Sus scrofa SUPV3L1 – ATP-dependent RNA helicase SUPV3L1, mitochondrial

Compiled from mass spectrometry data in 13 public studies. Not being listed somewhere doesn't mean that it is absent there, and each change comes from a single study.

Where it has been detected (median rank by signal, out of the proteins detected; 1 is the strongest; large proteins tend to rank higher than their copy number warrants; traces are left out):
• anterior pituitary cells | no. 790 of 6400 (1 study)
• distal colon | no. 1300 of 3200 (1 study)
• granulosa cells | no. 1400 of 3700 (2 studies, 1200 to 1600)
• right atrium | no. 2100 of 5200 (1 study)
• left ventricle | no. 2000 of 5000 (1 study)
• left atrium | no. 2100 of 5200 (1 study)
• liver | no. 2300 of 5600 (1 study)
• right ventricle | no. 2200 of 5000 (1 study)
• caudate nucleus | no. 2300 of 5100 (1 study)
• kidney | no. 2000 of 3300 (1 study)
• pancreatic ductal organoids | no. 3700 of 8300 (1 study)
• cerebral cortex | no. 3000 of 4600 (1 study)
• lung | no. 3600 of 6100 (1 study)
• pancreas | no. 4200 of 6500 (2 studies, 3800 to 4600)

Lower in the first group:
• 6 months vs 0 months old, small-body Lijiang pigs — longissimus dorsi muscle of small-body Lijiang pigs — 1.8x (n=3)